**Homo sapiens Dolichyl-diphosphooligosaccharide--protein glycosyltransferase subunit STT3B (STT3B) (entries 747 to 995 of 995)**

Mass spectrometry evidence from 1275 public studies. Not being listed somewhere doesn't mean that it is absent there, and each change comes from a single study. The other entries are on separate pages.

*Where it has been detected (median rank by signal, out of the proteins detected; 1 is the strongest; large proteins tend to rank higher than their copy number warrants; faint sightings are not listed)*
HFFF-TERT fibroblasts (Homo sapiens with human cytomegalovirus) | no. 3200 of 5800 (1 study)
subcutaneous adipose tissue | no. 2900 of 4800 (2 studies, 2100 to 3700)
colon cancer cells | no. 3400 of 6100 (1 study)
HaCaT cells (Homo sapiens with Human alphaherpesvirus 1) | no. 3300 of 5800 (1 study)
skin-derived mast cells | no. 2800 of 4100 (1 study)
LP-1 cells | no. 4100 of 8100 (1 study)
JeKo-1 cells | no. 3500 of 5500 (1 study)
mammary xenograft tumor (Homo sapiens with Mus musculus) | no. 4400 of 8100 (1 study)
THP-1 macrophages (Homo sapiens with Vaccinia virus) | no. 4200 of 7200 (1 study)
Flp-In 293 cells | no. 4800 of 7700 (1 study)

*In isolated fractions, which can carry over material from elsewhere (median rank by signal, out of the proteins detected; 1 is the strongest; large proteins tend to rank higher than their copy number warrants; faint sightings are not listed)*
lung adenocarcinoma cell lines, membranes | no. 71 of 2200 (1 study)
HEK293T cells, REEP5-positive ER membrane vesicles | no. 130 of 3700 (1 study)
CD138+ myeloma plasma cells, cell surface | no. 48 of 510 (1 study)
HEK293T cells, SEC61b-positive ER membrane vesicles | no. 100 of 1700 (1 study)
metastatic melanoma tissue, extracellular vesicles | no. 200 of 6000 (1 study)
myeloma plasma cells, cell surface | no. 120 of 2000 (1 study)
myeloma cell lines, cell surface | no. 79 of 850 (1 study)
RPMI 8226 cells, cell surface | no. 180 of 2900 (2 studies, 160 to 200)
PNT2 cells, membranes | no. 210 of 3000 (1 study)
TOM-1 cells, cell surface | no. 180 of 2300 (1 study)
L363 cells, cell surface | no. 220 of 3000 (1 study)
BV-173 cells, cell surface | no. 200 of 2500 (1 study)
B-ALL cell lines, cell surface | no. 120 of 750 (1 study)
plasma cells, cell surface | no. 260 of 3500 (1 study)
SUP-B15 cells, cell surface | no. 210 of 2300 (1 study)
Caco-2 cells, membranes | no. 240 of 2600 (1 study)
SK-BR-3 cells, membranes | no. 240 of 2500 (1 study)
MM.1S cells, cell surface | no. 260 of 2900 (1 study)
glioblastoma cells, mitochondria-associated membranes | no. 460 of 7500 (1 study)
SH-SY5Y cells, cell surface | no. 260 of 2300 (1 study)
adipocytes, mitochondria | no. 250 of 2000 (1 study)
RS4;11 cells, cell surface | no. 290 of 2600 (1 study)
BEL-1 cells, cell surface | no. 270 of 2300 (1 study)
SHEP21N cells, membranes | no. 340 of 3200 (1 study)
EBV B lymphoblastoid cells, cell surface | no. 310 of 2700 (1 study)
lung, extracellular vesicles | no. 270 of 1800 (1 study)
PC-3 cells, membranes | no. 420 of 4600 (1 study)
REH cells, cell surface | no. 300 of 2300 (1 study)
fetal cortex cerebroids, insoluble extracellular matrix fraction | no. 330 of 2500 (1 study)
AMO-1 cells, cell surface | no. 340 of 2600 (3 studies, 240 to 340)
NCI-H358 tumoroids, extracellular matrix extract | no. 330 of 2500 (1 study)
retinal pigment epithelium, mitochondria-enriched fraction | no. 440 of 4100 (1 study)
Huh7 cells, cytoplasm | no. 530 of 5700 (1 study)
A549 cells, early endosomes (Homo sapiens with Influenza A virus) | no. 640 of 7400 (1 study)
IMR-5 cells, plasma membrane | no. 510 of 4500 (1 study)
HEK293T cells, microsomes | no. 610 of 6400 (1 study)
MRC-5 cells, membranes | no. 410 of 2800 (1 study)
SEM cells, cell surface | no. 380 of 2400 (1 study)
NCI-H358 cells in decellularized lung scaffold, extracellular matrix extract (Homo sapiens with Rattus norvegicus) | no. 430 of 3000 (1 study)
engineered vascular tissue, ECM-enriched extract (guanidine) | no. 720 of 7800 (1 study)
KOPN-8 cells, cell surface | no. 380 of 2100 (1 study)
ARH-77 cells, cell surface | no. 410 of 2500 (1 study)
appendix, lysosome-enriched fraction | no. 380 of 2100 (1 study)
SH-SY5Y cells, extracellular neuromelanin-like granules | no. 390 of 1900 (1 study)
liver, microsomes | no. 580 of 3800 (1 study)
A549 cells, late endosomes (Homo sapiens with Influenza A virus) | no. 810 of 7200 (1 study)
HEK293 cells, mitochondria | no. 800 of 6900 (3 studies, 210 to 960)
blood plasma, extracellular vesicles | no. 530 of 2700 (2 studies)
rhabdomyosarcoma cells, membranes | no. 690 of 4500 (1 study)
myoblasts, membranes | no. 570 of 3000 (1 study)
HEK293 cells, exported nanoparticle-condensate complexes | no. 540 of 2500 (1 study)
neuroblastoma xenograft, plasma membrane | no. 710 of 4300 (1 study)
NB-EBC1 cells, plasma membrane | no. 780 of 5000 (1 study)
K562 cells, lysosomes | no. 680 of 3700 (1 study)
virions (Zaire ebolavirus with Homo sapiens) | no. 650 of 3300 (1 study)
Kelly cells, plasma membrane | no. 660 of 3400 (1 study)
HCT116 cells, mitochondria | no. 600 of 2700 (1 study)
engineered vascular tissue, soluble extract | no. 1100 of 8100 (1 study)
fibroblasts, mitochondria-enriched membranes | no. 660 of 3100 (1 study)
HEK293T cells, mitochondria | no. 640 of 2800 (2 studies, 480 to 790)
SK-N-BE(2)-C cells, plasma membrane | no. 850 of 4900 (1 study)
HL-60 cells, nucleus | no. 520 of 1900 (1 study)
kidney organoids, cellular fraction | no. 810 of 4100 (1 study)
T47D cells, mitochondria | no. 580 of 2100 (1 study)
HAP1 cells, mitochondria | no. 670 of 2700 (1 study)
HCT116 cells, membranes | no. 730 of 3100 (2 studies, 400 to 1100)
NCCIT cells, membranes | no. 780 of 3400 (1 study)
trophectoderm stem cells, nanovesicles | no. 610 of 2100 (1 study)
SK-N-AS cells, plasma membrane | no. 890 of 4400 (1 study)
U2OS cells, mitochondria-enriched membranes | no. 850 of 3900 (1 study)
ARPE-19 cells, late endosomes | no. 670 of 2400 (1 study)
NLF cells, plasma membrane | no. 920 of 4300 (1 study)
glomerulus, cellular fraction | no. 670 of 2300 (1 study)
N/TERT keratinocytes, cell surface | no. 750 of 2800 (1 study)
fibroblasts, organelles (Homo sapiens with Murine respirovirus) | no. 1200 of 6700 (1 study)
fibroblasts, organelles | no. 1200 of 6700 (1 study)
LAPC-4 cells, extracellular vesicles | no. 1100 of 5600 (1 study)
T128 cells, cell surface | no. 770 of 2800 (1 study)
SH-SY5Y cells, plasma membrane | no. 1000 of 4600 (1 study)
induced pluripotent stem cells, mitochondria-enriched membranes | no. 870 of 3300 (1 study)
kidney organoids, extracellular matrix | no. 900 of 3500 (1 study)
foreskin fibroblasts, cytoplasm | no. 1200 of 5900 (1 study)
NBL-S cells, plasma membrane | no. 1100 of 4800 (1 study)
P493-6 cells, membranes | no. 820 of 2700 (1 study)
MDA-MB-231 cells, membranes | no. 1000 of 4300 (1 study)
BEAS-2B cells, nucleus | no. 950 of 3600 (1 study)
liver, low-speed pellet | no. 970 of 3600 (1 study)
iPSC-derived cardiac fibroblast matrix, decellularized extracellular matrix | no. 1200 of 5700 (1 study)
Huh7 cells, nucleus | no. 1100 of 4200 (1 study)
KBM-7 cells, chromatin | no. 960 of 3200 (1 study)
K562 cells, lysosomal insoluble fraction | no. 1000 of 3600 (1 study)
NGP cells, plasma membrane | no. 1300 of 5500 (1 study)
RPE1 cells, chromatin | no. 1200 of 4600 (1 study)
HEK293 cells, chromatin | no. 1200 of 4500 (1 study)
MDA-MB-231 cells, nucleus | no. 1300 of 4600 (1 study)
brain white matter, myelin | no. 1300 of 4600 (1 study)
IMR-90 cells, insoluble fraction | no. 1700 of 7300 (1 study)
naive pluripotent stem cells, chromatin | no. 1600 of 5600 (1 study)
fibroblasts, nucleus | no. 1800 of 6600 (1 study)
fibroblasts, nucleus (Homo sapiens with Murine respirovirus) | no. 1800 of 6600 (1 study)

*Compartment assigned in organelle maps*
endoplasmic reticulum | U2OS cells, Flp-In 293 cells, MRC-5 cells, fibroblasts, HFFF2 cells, liver, HEK293 cells, SGBS adipocytes, THP-1 cells, iNeurons, CFBE41o- cells, A549 cells

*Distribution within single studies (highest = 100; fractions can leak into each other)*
thyroid cancer cells 100, central nervous system cancer cell lines 93, soft tissue cancer cell lines 82, biliary tract cancer cell lines 76, down to autonomic ganglia cancer cell lines 25
hepatocytes 100, hepatic stellate cells 54, Kupffer cells 47, liver sinusoidal endothelial cells 32
RKO cells 100, induced pluripotent stem cells 70, HT-29 cells 35
TOM-1 cells cell surface 100, BV-173 cells cell surface 98, SUP-B15 cells cell surface 94, REH cells cell surface 60, down to KOPN-8 cells cell surface 40
ME-1 cells 100, HL-60 cells 97, Kasumi-1 cells 93, NB4 cells 83, down to HEL92.1.7 cells 35
SK-MEL-3 cells 100, RPMI-7951 cells 99, SH-4 cells 73, G-361 cells 64, down to A375 cells 39
SU.86.86 cells 100, TT cells 70, KYSE-270 cells 47, COR-L24 cells 27
fractions of trophectoderm stem cells: nanovesicles 100, whole 42, extracellular vesicles 24
Jurkat cells 100, CAL-33 cells 41, HEK293T cells 38, SK-N-AS cells 37
SNU-387 cells 100, Huh7 cells 73, HuH-6 cells 72, PLC/PRF/5 cells 70, down to PH5CH hepatocytes 30
Jurkat cells 100, SK-MEL-2 cells 89, LPS141 cells 89, NCI-H1975 cells 71, down to NCI-H2030 cells 35
HPAC cells 100, PANC-1 cells 87, Panc 10.05 cells 71, AsPC-1 cells 53, down to MIA PaCa-2 cells 16
SNU-387 cells 100, Huh7 cells 74, Huh-6 cells 74, PLC/PRF/5 cells 70, down to PH5CH cells 30
KURAMOCHI cells 100, A2780 cells 88, NIH:OVCAR-3 cells 87, IGROV1 cells 74, down to SK-OV-3 cells 50
NOMO-1 cells 100, MOLM-16 cells 60, K562 cells 46
fractions of HEK293T cells: REEP5-positive ER membrane vesicles 100, microsomes 15, whole 8
fractions of HEK293T cells: SEC61b-positive ER membrane vesicles 100, microsomes 21, whole 9
fractions of MDA-MB-231 cells: motile vesicles 100, large extracellular vesicles 52, blebbisomes 48, small extracellular vesicles 2

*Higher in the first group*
22Rv1 prostate cancer cells vs benign RWPE-1 cells, both in MEM, in human 22Rv1 prostate cancer cells vs human RWPE-1 benign prostate epithelial cells: 2.1-fold (n=3)
ulcerative colitis affected area vs control, in ascending colon biopsies from pediatric patients: 1.7-fold (n=30)
osteogenic induction for 14 days vs growth medium (day 0), mock control cells, in human ASC/TERT1 adipose-derived mesenchymal stem cells carrying an empty vector: 2.2-fold (n=3)
ARDS vs healthy control, in sorted CD14++CD16- classical blood monocytes of adults: 2.4-fold (n=4)
adipogenic differentiation (14 days) vs undifferentiated, in human bone marrow-derived mesenchymal stromal cells expanded in culture: 2.1-fold (n=5)
day 25 vs day 0 of differentiation, in human cerebral organoids derived from stem cells: 1.4-fold (n=4)
colon tumour vs non-tumour mucosa, in extracellular vesicles isolated from the interstitium of human colon tissue: 2.2-fold (n=10)
FBL knockdown vs scrambled control, 96 h, in cultured human cells: 1.5-fold (n=3)
doxycycline-induced EWSR1-FLI1 knockdown vs untreated, in human EW-7 Ewing sarcoma cells with doxycycline-inducible EWSR1-FLI1 shRNA: 1.7-fold (n=3)
hypoxia (1% O2, 1 week) vs normoxia (21% O2), in human HEK293 wild-type cells: 1.5-fold (n=3)
AIFM1 knockout vs wild type, in AIFM1 complex size-exclusion fractions (100-200 kDa) of lysates from human HEK293T cells: quantified only in AIFM1 KO (n=4)
MG132 vs DMSO in cysteine-free medium, in human HEK293T cells: 2.9-fold (n=4)
vaccinia virus infection (18 h) vs mock, in human HFFF-TERT fibroblasts, cell-surface glycoprotein enrichment: 1.7-fold (n=2)
MERS-CoV infection (24 h) vs mock, in human Huh7 hepatoma cells: 1.5-fold (n=3)
day 1 vs day 0 of neuronal differentiation, in H9 human embryonic stem cells differentiating into induced neurons by NGN2 induction: 1.3-fold (n=2)
day 2 vs day 0 of neuronal differentiation, in H9 human embryonic stem cells differentiating into induced neurons by NGN2 induction: 1.4-fold (n=2)
ATG12 knockout vs wild type, in human H9 embryonic stem cell-derived induced neurons at day 20 of differentiation: 1.3-fold (n=4)
iPSC 201B7 vs parental dermal fibroblasts, in human induced pluripotent stem cells 201B7 vs human dermal fibroblasts HDF1388 in culture: 1.7-fold (n=3)
day 17 of differentiation vs day 0, in human induced pluripotent stem cells differentiated into keratinocytes in culture: 2.8-fold (n=5)
day 4 of differentiation vs day 0 iPSCs, in human Ff-I01 iPSCs differentiated into hepatocyte-like cells in 2D culture: 4-fold (n=2)
day 7 of differentiation vs day 0 iPSCs, in human Ff-I01 iPSCs differentiated into hepatocyte-like cells in 2D culture: 4.3-fold (n=3)
day 9 of differentiation vs day 0 iPSCs, in human Ff-I01 iPSCs differentiated into hepatocyte-like cells in 2D culture: 3.4-fold (n=3)
day 11 of differentiation vs day 0 iPSCs, in human Ff-I01 iPSCs differentiated into hepatocyte-like cells in 2D culture: 3.4-fold (n=3); this study has 3 more such comparisons
CDS2 knockout vs control sgRNA, in human K562 leukemia cells: 1.5-fold (n=4)
differentiation day 3 (72 h) vs proliferating myoblasts (day -1), in immortalized human KM155C25 skeletal muscle satellite cells: 1.4-fold (n=3)
differentiation day 4 (96 h) vs proliferating myoblasts (day -1), in immortalized human KM155C25 skeletal muscle satellite cells: 1.6-fold (n=3)
severe alcohol-related hepatitis vs healthy liver, in RIPA-insoluble protein fraction of human liver tissue: 3.5-fold (n=11)
severe alcohol-related hepatitis vs alcohol-related cirrhosis, in RIPA-insoluble protein fraction of human liver tissue: 1.8-fold (n=11)
compound T (48 h) vs DMSO, in human LNCaP cells: 1.8-fold (n=3)
palbociclib (7 days) vs DMSO, in serum-containing medium, in human MDA-MB-231 breast cancer cells: 1.5-fold (n=2)
palbociclib (7 days) vs DMSO, serum-free medium for the last 24 h, in human MDA-MB-231 breast cancer cells: 1.5-fold (n=3)
day 59 duct-like organoids vs day 13 pancreatic progenitors, in pancreatic cells differentiated in vitro from human embryonic stem cell line HUES8: 1.4-fold (n=3)
PC3 prostate cancer cells vs benign RWPE-1 cells, both in MEM, in human PC3 prostate cancer cells vs human RWPE-1 benign prostate epithelial cells: 1.6-fold (n=3)
10 µM TBBPA vs DMSO (8 days), in in vitro differentiated human SGBS adipocytes: 1.5-fold (n=4)
retinoic acid in 10% FBS for 6 days vs undifferentiated, in human SH-SY5Y neuroblastoma cells: 3.8-fold (n=3)
retinoic acid then retinoic acid plus TPA in 10% FBS for 6 days vs undifferentiated, in human SH-SY5Y neuroblastoma cells: 2.8-fold (n=3)
retinoic acid in 3% FBS for 6 days vs undifferentiated, in human SH-SY5Y neuroblastoma cells: 3.7-fold (n=3)
2 days after wounding vs 1 day after wounding, in full-thickness skin biopsies from leg wounds of healthy older adults: 1.6-fold (n=14)
7 days after wounding vs 1 day after wounding, in full-thickness skin biopsies from leg wounds of healthy older adults: 1.5-fold (n=14)
FB23-2 (8 µM, 24 h) vs DMSO, in patient-derived SU-DIPGXIII diffuse midline glioma cells: 2-fold (n=3)
39 °C vs 37 °C in CPSF6 knockdown cells, in human U-2 OS osteosarcoma cells: 1.6-fold (n=4)
DON vs untreated, in human U937 promonocytic cells: 1.3-fold (n=3)
DON plus prostratin vs untreated, in human U937 promonocytic cells: 1.4-fold (n=3)

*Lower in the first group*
PeS-9 (4 µM, 48 h) vs DMSO vehicle, in human 22Rv1 prostate cancer cells: 1.7-fold (n=3)
dBET6-resistant vs parental, in human A1847 ovarian cancer cells: 1.5-fold (n=4)
TGS1 knockdown vs control shRNA, in human acute myeloid leukaemia cells: 1.7-fold (n=3)
term vs second trimester gestation, in extracellular vesicles isolated from human amniotic fluid: 5.7-fold (n=6)
24 h after induction vs uninduced, both DMSO vehicle, in chromatin fraction of human BLaER1 cells: 1.7-fold (n=3)
hESC-macrophage engraftment vs no macrophages, day 3, in engineered cardiac microtissues from human embryonic stem cell-derived cardiomyocytes and fibroblasts: 1.5-fold (n=7)
doxycycline-induced EWSR1-ERG knockdown vs untreated, in human EW-3 Ewing sarcoma cells with doxycycline-inducible EWSR1-ERG shRNA: 1.5-fold (n=3)
AAV5 triple transfection (72 h) vs mock transfection, in human FreeStyle 293-F (HEK293) suspension cells: 1.5-fold (n=3)
day 12 of hepatogenic differentiation vs day 0 undifferentiated, in human induced pluripotent stem cells undergoing hepatogenic differentiation: 1.5-fold (n=4)
25 µM mitragynine (24 h) vs DMSO vehicle, in human HT-29 colorectal adenocarcinoma cells: 1.8-fold (n=5)
day 40 neurons vs undifferentiated iPSCs, in human iPSC-derived NGN2-induced glial-free excitatory neurons (igNeurons) differentiated from iPSCs: 1.6-fold (n=3)
passage 0 vs day 17 of differentiation, in human induced pluripotent stem cells differentiated into keratinocytes in culture: 1.6-fold (n=5)
RNF19B activation vs non-targeting control, both after CTL019 CAR-T cells, in human JeKo-1 mantle cell lymphoma cells with CRISPR activation: 1.5-fold (n=3)
day 34 vs day 22 of differentiation, in kidney organoids differentiated from human induced pluripotent stem cells: 1.9-fold (n=3)
miR-200c knockout vs wild type, both treated with 5 µM doxorubicin for 6 h, in human MCF7 breast cancer cells: 1.6-fold (n=3)
radioresistant OE33R vs parental radiosensitive OE33P, in human OE33 oesophageal adenocarcinoma cells: 1.6-fold (n=4)
pancreatoblastoma vs normal, in formalin-fixed paraffin-embedded pancreas tissue from people: 1.7-fold (n=9)
pancreatic ductal adenocarcinoma vs normal, in formalin-fixed paraffin-embedded pancreas tissue from people: 1.9-fold (n=9)
MZ1-resistant vs parental, in human SUM159 breast cancer cells: 1.7-fold (n=4)
hypospermatogenesis vs obstructive azoospermia with normal spermatogenesis, in formalin-fixed paraffin-embedded testis biopsies from men with azoospermia: 3.1-fold (n=9)
Sertoli cell only syndrome vs obstructive azoospermia with normal spermatogenesis, in formalin-fixed paraffin-embedded testis biopsies from men with azoospermia: 7.1-fold (n=9)
CPSF6 knockdown vs non-silencing control, both at 37 °C, in human U-2 OS osteosarcoma cells: 2.9-fold (n=4)
CPSF6 knockdown vs non-silencing control, both at 32 °C, in human U-2 OS osteosarcoma cells: 2.5-fold (n=4)
CPSF6 knockdown vs non-silencing control, both at 39 °C, in human U-2 OS osteosarcoma cells: 1.8-fold (n=4)
reconditioning with whole blood vs decellularized, in tissue-engineered human veins: 1.4-fold (n=15)
etoposide-resistant WERI-ETOR vs parental WERI-RB1, in human WERI-RB1 retinoblastoma cells: 1.9-fold (n=5)

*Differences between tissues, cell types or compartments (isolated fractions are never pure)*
embryonal carcinoma cells vs foreskin fibroblasts, in Homo sapiens: 1.8-fold lower (n=3)
density fraction 4 (endo-lysosomal-enriched EVs) vs fraction 1 (plasma membrane-enriched EVs), in extracellular vesicles isolated by density gradient from postmortem brain tissue of individuals with Alzheimer's disease: 3.6-fold higher (n=8)
density fraction 7 (mitochondria-enriched EVs) vs fraction 4 (endo-lysosomal-enriched EVs), in extracellular vesicles isolated by density gradient from postmortem brain tissue of individuals with Alzheimer's disease: 2-fold higher (n=8)
density fraction 8 vs fraction 1, in extracellular vesicles isolated by density gradient from postmortem brain tissue of individuals with Alzheimer's disease: 3.4-fold higher (n=5)
membrane/organelle fraction vs cytosol, resting cells, in Homo sapiens CD4+ T cells: 6.6-fold higher (n=3)
isolated cerebral vessels vs bulk cortical tissue, in cortical brain tissue of healthy adult humans: 4-fold higher (n=4)
nucleus vs cytoplasm in mock-infected cells, in Homo sapiens cultured cells: 2.5-fold lower (n=4)
embryonic stem cells vs foreskin fibroblasts, in Homo sapiens: 1.8-fold lower (n=3)
epithelium overlying fibroblastic foci vs IPF alveoli, in laser-capture microdissected formalin-fixed lung tissue from humans: 1.7-fold higher (n=11)
fibroblasts vs embryonic stem cells, in Homo sapiens: 2.2-fold higher (n=3)
fibroblasts vs iPSCs, in Homo sapiens: 1.6-fold higher (n=3)
foreskin fibroblasts vs HS980 embryonic stem cells, in Homo sapiens: 1.3-fold higher (n=3)
plasma membrane vs crude membrane in HBMEC/ciB cells, in Homo sapiens HBMEC/ciB cells: 1.6-fold lower (n=3)
plasma membrane vs crude membrane in hCMEC/D3 cells, in Homo sapiens hCMEC/D3 cells: 1.5-fold lower (n=3)
microsomes vs cell lysate, in human HEK293T cells expressing cleavable epitope-tagged REEP5: 1.9-fold higher (n=3)
microsomes vs cell lysate, in human HEK293T cells expressing cleavable epitope-tagged SEC61b: 1.9-fold higher (n=3)
HepG2 cells vs PH5CH hepatocytes, in Homo sapiens: 2.2-fold higher (n=3)
HT-29 cells vs iPSCs, in Homo sapiens: 1.8-fold lower (n=3)
Huh-7 Lunet hepatoma cells vs HEK293 cells, in Homo sapiens: 3.4-fold higher (n=4)
100,000 g pellet vs 10,000 g pellet, in extracellular vesicles from conditioned medium of human Jurkat cells: 1.8-fold lower (n=3)
KURAMOCHI vs OVSAHO cells, in Homo sapiens: 1.7-fold higher (n=6)
liver sinusoidal endothelial cells vs hepatocytes, in Homo sapiens: 3.1-fold lower (n=3)
MoVes vs small EVs, in extracellular vesicles from human MDA-MB-231 breast cancer cells: 58-fold higher (n=3)
nucleus vs cytosol, in human neural stem cells: 2-fold higher (n=4)
hSYN1::dTomato+ neurons vs SOX2::EGFP+ progenitors at day 60, in Homo sapiens: 1.3-fold higher (n=3)
RKO cells vs iPSCs, in Homo sapiens: 1.4-fold higher (n=3)
SCC-25 cells vs HSC-6 cells, in Homo sapiens: 1.5-fold lower (n=3)
extracellular vesicles vs whole cell lysate, in Homo sapiens trophectoderm stem cells: 1.6-fold lower (n=6)

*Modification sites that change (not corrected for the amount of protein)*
S18 phosphorylation (Q8TCJ2): 30 min anti-IgM stimulation vs unstimulated, both with DMSO solvent, in human BL-2 Burkitt lymphoma cells: 1.7-fold lower (n=2)
S18 phosphorylation (Q8TCJ2): vvDD-IL2 vaccinia virus infection vs mock, in human PANC-1 pancreatic carcinoma cells: 1.3-fold lower (n=4)
S29 phosphorylation (Q8TCJ2): 10% serum (10 min) vs untreated, in human DLD-1 cells: 4.4-fold lower (n=4)
S29 phosphorylation (Q8TCJ2): overnight delay vs direct processing, both snap-frozen, in mononuclear cells from acute myeloid leukemia patient blood, snap-frozen: 2.4-fold higher (n=2)
S29 phosphorylation (Q8TCJ2): 10% serum (10 min) vs untreated, in human ML-1 cells: 3.1-fold lower (n=4)
S29 phosphorylation (Q8TCJ2): USP7 inhibitor (4 h) vs untreated, in human retinal pigment epithelial cells: 1.5-fold lower (n=2)
S29 phosphorylation (Q8TCJ2): DYRK1B-SFB overexpression (doxycycline, 36 h) vs DYRK1B control line, in human RPE1 epithelial cells: 5-fold higher (n=2)
S498 phosphorylation (Q8TCJ2): z-VAD-FMK added to carfilzomib vs carfilzomib alone, in human MM.1S multiple myeloma cells: 2.2-fold lower (n=3)
S498 phosphorylation (Q8TCJ2): DYRK1B-SFB overexpression (doxycycline, 36 h) vs DYRK1B control line, in human RPE1 epithelial cells: 1.4-fold lower (n=2)
S498 phosphorylation (Q8TCJ2): 2 µM rosiglitazone vs solvent control, in differentiated human SGBS adipocytes at day 12: 2.9-fold lower (n=4)
S498 phosphorylation (Q8TCJ2): differentiated adipocytes (solvent) vs preadipocytes, in differentiated human SGBS adipocytes at day 12 vs human SGBS preadipocytes: 9.2-fold higher (n=4)
S498 phosphorylation (Q8TCJ2): 4 days vs 0 min of differentiation, in human pluripotent stem cells differentiating into cerebral organoids: 1.3-fold higher (n=4)
S498 phosphorylation (Q8TCJ2): 8 days vs 0 min of differentiation, in human pluripotent stem cells differentiating into cerebral organoids: 1.3-fold higher (n=4)
S498 phosphorylation (Q8TCJ2): LB-100 (4 µM, 12 h) vs untreated, in human SW-480 colorectal adenocarcinoma cells: 2-fold lower (n=4)
S498 and/or S499 phosphorylation (Q8TCJ2): doxycycline-induced KRAS G12D vs vehicle, in human iPSC-derived alveolar epithelial type 2 cells carrying doxycycline-inducible KRAS G12D: 1.4-fold higher (n=4)
S499 phosphorylation (Q8TCJ2): z-VAD-FMK added to carfilzomib vs carfilzomib alone, in human MM.1S multiple myeloma cells: 2-fold lower (n=3)
S499 phosphorylation (Q8TCJ2): cisplatin for 24 h vs untreated, V5 control cells, in human OVCAR5 ovarian cancer cells: 3.8-fold higher (n=4)
S499 phosphorylation (Q8TCJ2): cisplatin for 24 h vs untreated, V5-CT45 cells, in human OVCAR5 ovarian cancer cells: 39-fold lower (n=4)
S499 phosphorylation (Q8TCJ2): okadaic acid vs untreated, in human retinal pigment epithelial cells: 1.3-fold lower (n=3)
S499 phosphorylation (Q8TCJ2): DYRK1B-SFB overexpression (doxycycline, 36 h) vs DYRK1B control line, in human RPE1 epithelial cells: 1.5-fold lower (n=2)
S499 phosphorylation (Q8TCJ2): 2 µM rosiglitazone vs solvent control, in differentiated human SGBS adipocytes at day 12: 2.1-fold lower (n=4)
S499 phosphorylation (Q8TCJ2): differentiated adipocytes (solvent) vs preadipocytes, in differentiated human SGBS adipocytes at day 12 vs human SGBS preadipocytes: 7.1-fold higher (n=4)
S499 phosphorylation (Q8TCJ2): 4 days vs 0 min of differentiation, in human pluripotent stem cells differentiating into cerebral organoids: 1.4-fold higher (n=4)